Glucosinolates measured in roots of uninoculated clubroot-susceptible Brassica napus at day 1

This sample is root tissue from a clubroot-susceptible doubled-haploid canola line. The plants served as uninoculated controls, collected one day into a time course of infection by Plasmodiophora brassicae. Glucosinolates are amino-acid-derived defence compounds of the Brassicaceae. When tissue is damaged, myrosinase breaks them down into toxic isothiocyanates and related products.

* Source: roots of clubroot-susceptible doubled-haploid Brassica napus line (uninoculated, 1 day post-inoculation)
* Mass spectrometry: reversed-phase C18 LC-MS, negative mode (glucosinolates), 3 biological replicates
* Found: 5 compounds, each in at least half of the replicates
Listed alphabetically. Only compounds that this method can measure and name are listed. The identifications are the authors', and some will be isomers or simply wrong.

* 4-Hydroxyglucobrassicin
* Glucobrassicin
* Gluconapin
* Gluconasturtiin
* Neoglucobrassicin

Gluconapin, an aliphatic glucosinolate common in rapeseed, appears together with three tryptophan-derived indolic glucosinolates and the phenylethyl glucosinolate gluconasturtiin. The list is unranked.